== Caenorhabditis elegans set-16, Histone-lysine N-methyltransferase ==

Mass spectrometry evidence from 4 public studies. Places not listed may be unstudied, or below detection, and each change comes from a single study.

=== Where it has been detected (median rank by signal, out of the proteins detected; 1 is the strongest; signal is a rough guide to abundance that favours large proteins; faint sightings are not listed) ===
- young adult — #3400 of 5400 (1 study)

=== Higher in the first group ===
- day 6 vs day 0, wild type — insoluble protein aggregates from Caenorhabditis elegans — 4x (n=3)
- ufd-3 mutant vs wild type — whole Caenorhabditis elegans worms — 2.7x (n=3)

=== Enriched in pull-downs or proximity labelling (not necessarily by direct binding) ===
- SUTU-7::TurboID pull-down vs rab-3 promoter TurboID control pull-down — streptavidin pull-downs from whole-worm lysates of Caenorhabditis elegans — 8.8x (n=3)